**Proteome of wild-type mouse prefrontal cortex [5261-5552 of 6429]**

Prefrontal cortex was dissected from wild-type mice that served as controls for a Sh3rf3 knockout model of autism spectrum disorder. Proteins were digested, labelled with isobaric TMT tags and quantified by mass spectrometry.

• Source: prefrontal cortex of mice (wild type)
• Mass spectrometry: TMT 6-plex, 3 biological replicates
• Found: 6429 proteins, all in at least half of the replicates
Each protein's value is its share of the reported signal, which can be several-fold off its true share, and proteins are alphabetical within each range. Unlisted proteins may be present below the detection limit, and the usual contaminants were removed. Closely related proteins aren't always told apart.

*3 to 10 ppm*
Aaas [P58742]; Aagab [Q8R2R3]; Abca7 [Q91V24]; Abcg1 [Q64343]; Acad10 [Q8K370]; Adcy6 [Q01341]; Adgrg1 [Q8K209]; Agbl4 [Q09LZ8]; Ankrd27 [Q3UMR0]; Ankrd29 [D3YVV3]; Ankrd34b [Q3UUF8]; Anxa1 [P10107].
Aoc3 [O70423]; Apoh [Q01339]; Arfrp1 [Q8BXL7]; Arhgef18 [Q6P9R4]; Arhgef25 [Q9CWR0]; Arhgef4 [Q7TNR9]; Arl6ip4 [Q9JM93]; Atp6v0a2 [P15920]; Banf1 [O54962]; Bbln [P58686]; Bdnf [P21237]; Bltp3a [B2KF50].
Btbd10 [Q80X66]; C9orf72 [Q6DFW0]; Cabin1 [G3X8Q1]; Cacnb2 [Q8CC27]; Camta1 [A2A891]; Ccdc85c [E9Q6B2]; Cd38 [P56528]; Cd99l2 [Q8BIF0]; Cdc27 [A2A6Q5]; Cdh12 [Q5RJH3]; Cdk7 [Q03147]; Cfap298 [Q8BL95].
Cfap74 [Q3UY96]; Cggbp1 [Q8BHG9]; Cgnl1 [Q6AW69]; Chchd10 [Q7TNL9]; Chd8 [Q09XV5]; Chst2 [Q80WV3]; Ciao3 [Q7TMW6]; Clptm1l [Q8BXA5]; Col18a1 [P39061]; Cox17 [P56394]; Cox20 [Q9D7J4]; Crebbp [P45481].
Creg2 [Q8BGC9]; Cryzl2 [Q3UNZ8]; Csrp2 [P97314]; Cth [Q8VCN5]; Ctif [Q6PEE2]; Ctsf [Q9R013]; Cux1 [P53564]; Cyp20a1 [Q8BKE6]; Dad1 [P61804]; Dcaf11 [Q91VU6]; Dcc [P70211]; Dcxr [Q91X52].
Ddn [Q80TS7]; Ddx19b [Q8R3C7]; Ddx50 [Q99MJ9]; Dennd11 [Q3UHG7]; Deptor [Q570Y9]; Derpc [P0CG14]; Dixdc1 [Q80Y83]; Dock2 [Q8C3J5]; Dpp4 [P28843]; Dpy19l3 [Q71B07]; Dsp [E9Q557]; Dtnb [O70585].
Dusp23 [Q6NT99]; Dvl3 [Q61062]; Dync2h1 [Q45VK7]; Dzip3 [Q7TPV2]; Eif4enif1 [Q9EST3]; Elapor1 [A2AFS3]; Enpp5 [Q9EQG7]; Entpd3 [Q8BFW6]; Erap1 [Q9EQH2]; Etnppl [Q8BWU8]; Faim [Q9WUD8]; Fam131a [Q8BWU3].
Fam234a [Q8C0Z1]; Faxc [Q3UMF9]; Fbxl18 [E9PYR1]; Fbxl4 [Q8BH70]; Fer/Fes [P70451]; Fetub [Q9QXC1]; Fkbp9 [Q9Z247]; Fndc3a [Q8BX90]; Frmd8 [Q3UFK8]; Frs3 [Q91WJ0]; Fut11 [Q8BHC9]; Galc [P54818].
Garem1 [Q3UFT3]; Gas2l1 [Q8JZP9]; Gcc1 [Q9D4H2]; Ggt1 [Q60928]; Glcci1 [Q8K3I9]; Glipr2 [Q9CYL5]; Gls2 [Q571F8]; Golt1b [Q9CR60]; Gon4l [Q9DB00]; Gon7 [P0C8B4]; Hacl1 [Q9QXE0]; Hdac9 [Q99N13].
Hif1an [Q8BLR9]; Hivep2 [Q3UHF7]; Hscb [Q8K3A0]; Hsd17b7 [O88736]; Htatip2 [Q9Z2G9]; Htra1 [Q9R118]; Ikbkg [O88522]; Ints1 [Q6P4S8]; Ints3 [Q7TPD0]; Ints7 [Q7TQK1]; Ireb2 [Q811J3]; Isy1 [Q69ZQ2].
Itpk1 [Q8BYN3]; Kank3 [Q9Z1P7]; Kctd21 [Q3URF8]; Kctd4 [Q9D7X1]; Klhdc10 [Q6PAR0]; Klhl11 [Q8CE33]; Lage3 [Q9CR70]; Larp4 [Q8BWW4]; Larp7 [Q05CL8]; Leo1 [Q5XJE5]; Lgmn [O89017]; Lman2l [P59481].
Lmod1 [Q8BVA4]; Lpcat1 [Q3TFD2]; Lpcat3 [Q91V01]; Lrrc4 [Q99PH1]; Lrtm2 [Q8BGX3]; Lss [Q8BLN5]; Magee1 [Q6PCZ4]; Magt1 [Q9CQY5]; Man1a2 [P39098]; Mapda [Q80SY6]; Matn4 [O89029]; Med1 [Q925J9].
Mepce [Q8K3A9]; Mospd2 [Q9CWP6]; Mterf2 [Q8BKY8]; Mtmr3 [Q8K296]; Mtnd1 [P03888]; Mvb12a [Q78HU3]; Nf2 [P46662]; Nfx1 [B1AY10]; Nrp1 [P97333]; Nrp2 [O35375]; Nuak1 [Q641K5]; Nubp2 [Q9R061].
Nudt16l1 [Q8VHN8]; Nudt18 [Q3U2V3]; Nup85 [Q8R480]; Osbpl11 [Q8CI95]; P4ha1 [Q60715]; Pcid2 [Q8BFV2]; Pcnx1 [Q9QYC1]; Pdlim3 [O70209]; Pdzrn3 [Q69ZS0]; Peak1 [Q69Z38]; Pelp1 [Q9DBD5]; Phactr2 [B1AVP0].
Phf14 [Q9D4H9]; Phf20l1 [Q8CCJ9]; Pja1 [O55176]; Plekhf2 [Q91WB4]; Plekhg5 [Q66T02]; Plekho1 [Q9JIY0]; Plin4 [O88492]; Polb [Q8K409]; Polr2c [P97760]; Polr3a [B2RXC6]; Porcn [Q9JJJ7]; Ppie [Q9QZH3].
Ppil2 [Q9D787]; Ppm1k [Q8BXN7]; Ppp1r14c [Q8R4S0]; Ppp3cc [P48455]; Prag1 [Q571I4]; Prkrip1 [Q9CWV6]; Ptdss2 [Q9Z1X2]; Ptprm [P28828]; Ptprr [Q62132]; Pxn [Q8VI36]; Q3TQI7 (Splicing factor C9orf78 homolog); Q9CYS6 (Uncharacterized protein C2orf72 homolog).
Rab26 [Q504M8]; Rbm15b [Q6PHZ5]; Rbm5 [Q91YE7]; Rbm6 [S4R1W5]; Retreg1 [Q8VE91]; Rnaset2b/Rnaset2a [C0HKG6]; Rnf113a2 [Q14B01]; Rnf150 [Q5DTZ6]; Rnf170 [Q8CBG9]; Rps29 [P62274]; Rps6ka5 [Q8C050]; Rsf1 [E9PWW9].
Rwdd4 [Q9CPR1]; S100a4 [P07091]; Samd14 [Q8K070]; Scamp2 [Q9ERN0]; Scube1 [Q6NZL8]; Selenof [Q9ERR7]; Serinc5 [Q8BHJ6]; Sez6 [Q7TSK2]; Sf3a2 [Q62203]; Sf3b5 [Q923D4]; Sgsh [Q9EQ08]; Sin3a [Q60520].
Slc20a1 [Q61609]; Slc25a14 [Q9Z2B2]; Slc29a2 [Q61672]; Slc30a10 [Q3UVU3]; Slc38a1 [Q8K2P7]; Slc43a2 [Q8CGA3]; Slc5a3 [Q9JKZ2]; Slc6a15 [Q8BG16]; Slc7a10 [P63115]; Slc8a3 [S4R2P9]; Smg7 [Q5RJH6]; Smg9 [Q9DB90].
Smug1 [Q6P5C5]; Snx10 [Q9CWT3]; Snx14 [Q8BHY8]; Snx25 [Q3ZT31]; Soat1 [Q61263]; Sorbs3 [Q9R1Z8]; Sowahc [Q8C0J6]; Sox6 [P40645]; Spred3 [Q6P6N5]; Srek1 [Q8BZX4]; Ssbp3 [Q9D032]; Ssu72 [Q9CY97].
Steep1 [Q8VDP2]; Supt4h1b/Supt4h1a [Q9Z199]; Surf1 [P09925]; Sybu [Q8BHS8]; Syne2 [Q6ZWQ0]; Sytl5 [Q80T23]; Tanc1 [Q0VGY8]; Tatdn1 [Q6P8M1]; Tbc1d8b [A3KGB4]; Terf2ip [Q91VL8]; Tfcp2 [Q9ERA0]; Tgoln1/Tgoln2 [Q62313].
Thg1l [Q9CY52]; Tm7sf2 [Q71KT5]; Tmem201 [A2A8U2]; Tmlhe [Q91ZE0]; Tnks [Q6PFX9]; Tpgs2 [Q66JT5]; Trmt5 [Q9D0C4]; Trmt6 [Q8CE96]; Tspan6 [O70401]; Tspan9 [Q8BJU2]; Ttc23l [A6H6E9]; Ttc27 [Q8CD92].
Ttc9c [Q810A3]; Ube2a [Q9Z255]; Ube2b [P63147]; Ubr5 [Q80TP3]; Ubxn8 [Q9QZ49]; Uevld [Q3U1V6]; Ugt1a1/Ugt1a9/Ugt2b17 [Q63886]; Ulk3 [Q3U3Q1]; Unc119 [Q9Z2R6]; Usp20 [Q8C6M1]; Usp30 [Q3UN04]; Usp34 [Q6ZQ93].
Usp54 [Q8BL06]; Vasp [P70460]; Vma22 [Q8VE99]; Vps37a [Q8CHS8]; Vrk1 [Q80X41]; Xk [Q9QXY7]; Xpo6 [Q924Z6]; Xpr1 [Q9Z0U0]; Yy1 [Q00899]; Zbtb18 [Q9WUK6]; Zbtb7a [O88939]; Zbtb8os [Q505B7].
Zfyve9 [A2A8R0]; Zmat4 [Q8BZ94]; Znf622 [Q91VY9]; Znrf1 [Q91V17].